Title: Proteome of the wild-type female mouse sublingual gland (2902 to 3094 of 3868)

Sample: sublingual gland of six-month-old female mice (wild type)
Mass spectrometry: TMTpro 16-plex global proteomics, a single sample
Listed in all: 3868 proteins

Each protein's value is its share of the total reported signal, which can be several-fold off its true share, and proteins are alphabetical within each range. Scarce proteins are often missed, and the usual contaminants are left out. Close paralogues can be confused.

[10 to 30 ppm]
Lysophosphatidic acid phosphatase type 6 (Acp6); AarF domain-containing protein kinase 1 (Adck1); Protein AMBP (Ambp); Rabankyrin-5 (Ankfy1); Ankyrin repeat and SAM domain-containing protein 1A (Anks1a); Activating signal cointegrator 1 complex subunit 3 (Ascc3); BAR/IMD domain-containing adapter protein 2 (Baiap2); 2-oxoisovalerate dehydrogenase subunit beta, mitochondrial (Bckdhb); Class A basic helix-loop-helix protein 15 (Bhlha15); Histone-arginine methyltransferase CARM1 (Carm1); Caspase-8 (Casp8).
Chromobox protein homolog 5 (Cbx5); Coiled-coil domain-containing protein 12 (Ccdc12); Coiled-coil domain-containing protein 124 (Ccdc124); Coiled-coil domain-containing protein 91 (Ccdc91); Coiled-coil domain-containing protein 93 (Ccdc93); Cyclin-dependent kinase 9 (Cdk9); Carboxylesterase 1E (Ces1e); Charged multivesicular body protein 1B2 (Chmp1b2); Cytosolic iron-sulfur assembly component 2B (Ciao2b); CDGSH iron-sulfur domain-containing protein 3, mitochondrial (Cisd3); Chloride intracellular channel protein 5 (Clic5).
Collagen alpha-1(II) chain (Col2a1); Catechol O-methyltransferase domain-containing protein 1 (Comtd1); NADPH-dependent 3-demethoxyubiquinone 3-hydroxylase, mitochondrial (Coq7); Casein kinase I isoform delta (Csnk1d); Cleavage stimulation factor subunit 1 (Cstf1); PGAP2-interacting protein (Cwh43); Lanosterol 14-alpha demethylase (Cyp51a1); DDB1- and CUL4-associated factor 7 (Dcaf7); Dephospho-CoA kinase domain-containing protein (Dcakd); DEP domain-containing mTOR-interacting protein (Deptor); Diacylglycerol O-acyltransferase 1 (Dgat1).
ATP-dependent RNA helicase DHX30 (Dhx30); Exosome complex exonuclease RRP44 (Dis3); DnaJ homolog subfamily C member 5 (Dnajc5); tRNA-dihydrouridine(47) synthase [NAD(P)(+)]-like (Dus3l); Dynein light chain Tctex-type 1 (Dynlt1); Nondiscriminating glutamyl-tRNA synthetase EARS2, mitochondrial (Ears2); Receptor-binding cancer antigen expressed on SiSo cells (Ebag9); ER degradation-enhancing alpha-mannosidase-like protein 3 (Edem3); Selenocysteine-specific elongation factor (Eefsec); Eukaryotic translation initiation factor 2D (Eif2d); Zinc phosphodiesterase ELAC protein 2 (Elac2).
Epidermal growth factor receptor kinase substrate 8 (Eps8); Protein FAM221A (Fam221a); Protein FAM25A (Fam25a); Protein FAM3A (Fam3a); F-box only protein 22 (Fbxo22); Adrenodoxin, mitochondrial (Fdx1); Fermitin family homolog 3 (Fermt3); Fibroblast growth factor 1 (Fgf1); Fibronectin type III domain-containing protein 3B (Fndc3b); Tissue alpha-L-fucosidase (Fuca1); Polypeptide N-acetylgalactosaminyltransferase 10 (Galnt10).
Transcriptional repressor p66 alpha (Gatad2a); Ribosome-releasing factor 2, mitochondrial (Gfm2); ADP-ribosylation factor-binding protein GGA2 (Gga2); Glypican-4 (Gpc4); Glycogen [starch] synthase, muscle (Gys1); Histone deacetylase 1 (Hdac1); Protein deacetylase HDAC6 (Hdac6); Haloacid dehalogenase-like hydrolase domain-containing protein 3 (Hdhd3); Heparan sulfate 2-O-sulfotransferase 1 (Hs2st1); Huntingtin (Htt); Phosphatidylinositol 4,5-bisphosphate 5-phosphatase A (Inpp5j).
T-cell immunomodulatory protein (Itfg1); Protein jagunal homolog 1 (Jagn1); Bifunctional arginine demethylase and lysyl-hydroxylase JMJD6 (Jmjd6); Lysocardiolipin acyltransferase 1 (Lclat1); Galectin-related protein (Lgalsl); G-protein coupled receptor-associated protein LMBRD2 (Lmbrd2); U6 snRNA-associated Sm-like protein LSm4 (Lsm4); Mannosyl-oligosaccharide 1,2-alpha-mannosidase IA (Man1a1); Beta-mannosidase (Manba); Microtubule-associated protein 1B (Map1b); Dual specificity mitogen-activated protein kinase kinase 1 (Map2k1).
Mitogen-activated protein kinase 14 (Mapk14); Malonyl-CoA-acyl carrier protein transacylase, mitochondrial (Mcat); Methylmalonyl-CoA epimerase, mitochondrial (Mcee); Protein MEMO1 (Memo1); Lactadherin (Mfge8); Major facilitator superfamily domain-containing protein 6 (Mfsd6); Monoglyceride lipase (Mgll); Large ribosomal subunit protein uL1m (Mrpl1); Myocardin-related transcription factor B (Mrtfb); Myotubularin (Mtm1); Major urinary protein 4 (Mup4).
Nuclear cap-binding protein subunit 1 (Ncbp1); Nuclear cap-binding protein subunit 3 (Ncbp3); NADH dehydrogenase [ubiquinone] 1 alpha subcomplex subunit 11 (Ndufa11); NADH dehydrogenase [ubiquinone] 1 beta subcomplex subunit 1 (Ndufb1); NADH dehydrogenase [ubiquinone] 1 beta subcomplex subunit 2, mitochondrial (Ndufb2); Negative elongation factor B (Nelfb); Ribosome quality control complex subunit NEMF (Nemf); Nuclear factor 1 B-type (Nfib); Nuclear receptor 2C2-associated protein (Nr2c2ap); Nuclear receptor-binding protein (Nrbp1); Nuclear respiratory factor 1 (Nrf1).
U8 snoRNA-decapping enzyme (Nudt16); Nuclear pore complex protein Nup107 (Nup107); Nucleoporin NUP35 (Nup35); Nucleoredoxin (Nxn); Oxysterol-binding protein-related protein 8 (Osbpl8); 3-oxoacyl-[acyl-carrier-protein] synthase, mitochondrial (Oxsm); Polyadenylate-binding protein-interacting protein 1 (Paip1); Polyadenylate-binding protein-interacting protein 2 (Paip2); Serine/threonine-protein kinase PAK 4 (Pak4); Phosphoenolpyruvate carboxykinase, cytosolic [GTP] (Pck1); 6-phosphofructo-2-kinase/fructose-2,6-bisphosphatase 2 (Pfkfb2).
Profilin-2 (Pfn2); PRKCA-binding protein (Pick1); Type 1 phosphatidylinositol 4,5-bisphosphate 4-phosphatase (Pip4p1); 1-phosphatidylinositol 4,5-bisphosphate phosphodiesterase beta-3 (Plcb3); Pleckstrin (Plek); Polyribonucleotide nucleotidyltransferase 1, mitochondrial (Pnpt1); GDP-fucose protein O-fucosyltransferase 2 (Pofut2); Phosphopantothenate--cysteine ligase (Ppcs); Liprin-beta-2 (Ppfibp2); Protein phosphatase 1B (Ppm1b); Protein phosphatase methylesterase 1 (Ppme1).
Protoporphyrinogen oxidase (Ppox); Nuclear inhibitor of protein phosphatase 1 (Ppp1r8); Serine/threonine-protein phosphatase 2A 56 kDa regulatory subunit alpha isoform (Ppp2r5a); Serine/threonine-protein phosphatase 2A 56 kDa regulatory subunit epsilon isoform (Ppp2r5e); Serine/threonine-protein phosphatase 4 catalytic subunit (Ppp4c); Peptidylprolyl isomerase domain and WD repeat-containing protein 1 (Ppwd1); Serine/threonine-protein kinase PRP4 homolog (Prp4k); U4/U6 small nuclear ribonucleoprotein Prp3 (Prpf3); Phosphoribosyl pyrophosphate synthase-associated protein 1 (Prpsap1); Protein PRRC2B (Prrc2b); Exopolyphosphatase PRUNE1 (Prune1).
Phosphoserine phosphatase (Psph); Protein tyrosine phosphatase type IVA 2 (Ptp4a2); Receptor-type tyrosine-protein phosphatase alpha (Ptpra); Glycogen phosphorylase, muscle form (Pygm); Rab11 family-interacting protein 1 (Rab11fip1); Ras-related protein Rab-22A (Rab22a); Ras-related protein Rab-8B (Rab8b); Rab GTPase-activating protein 1 (Rabgap1); Rab5 GDP/GTP exchange factor (Rabgef1); Ras-related protein Ral-B (Ralb); Ras-related protein Rap-2b (Rap2b).
Retinoblastoma-binding protein 5 (Rbbp5); Ribosomal oxygenase 2 (Riox2); Secretory carrier-associated membrane protein 4 (Scamp4); Paired amphipathic helix protein Sin3a (Sin3a); Solute carrier family 25 member 16 (Slc25a16); Equilibrative nucleoside transporter 1 (Slc29a1); Solute carrier family 2, facilitated glucose transporter member 4 (Slc2a4); Structural maintenance of chromosomes flexible hinge domain-containing protein 1 (Smchd1); Sorting nexin-18 (Snx18); Sp110 nuclear body protein (Sp110); SPRY domain-containing protein 7 (Spryd7).
Serine/arginine-rich splicing factor 9 (Srsf9); STING ER exit protein (Steep1); Serine/threonine-protein kinase 24 (Stk24); Serine/threonine-protein kinase 25 (Stk25); Stomatin (Stom); Syntaxin-17 (Stx17); Syntaxin-3 (Stx3); ATP-dependent RNA helicase SUPV3L1, mitochondrial (Supv3l1); Synapsin-2 (Syn2); TBC1 domain family member 10A (Tbc1d10a); TBC1 domain family member 17 (Tbc1d17).
TBC1 domain family member 22A (Tbc1d22a); Ribosome quality control complex subunit TCF25 (Tcf25); THO complex subunit 1 (Thoc1); THO complex subunit 2 (Thoc2); THO complex subunit 7 homolog (Thoc7); Triokinase/FMN cyclase (Tkfc); Transmembrane protein 115 (Tmem115); Transmembrane protein 120A (Tmem120a); Transmembrane protein 168 (Tmem168); Cell cycle control protein 50B (Tmem30b); TOM1-like protein 1 (Tom1l1).
Tubulin beta-3 chain (Tubb3); Ubiquitin domain-containing protein 1 (Ubtd1); Regulator of nonsense transcripts 2 (Upf2); Ubiquitin carboxyl-terminal hydrolase 47 (Usp47); Vesicle-associated membrane protein 7 (Vamp7); Vacuole membrane protein 1 (Vmp1); Vacuolar protein sorting-associated protein 11 homolog (Vps11); Vacuolar protein sorting-associated protein 26C (Vps26c); Vacuolar protein sorting-associated protein 28 homolog (Vps28); Vacuolar protein sorting-associated protein 33A (Vps33a); Vacuolar protein sorting-associated protein 37C (Vps37c).
Vacuolar protein sorting-associated protein 53 homolog (Vps53); WASH complex subunit 2 (Washc2); Pre-mRNA-splicing factor SYF1 (Xab2); Exportin-4 (Xpo4); Exportin-5 (Xpo5); Zinc finger CCCH domain-containing protein 18 (Zc3h18).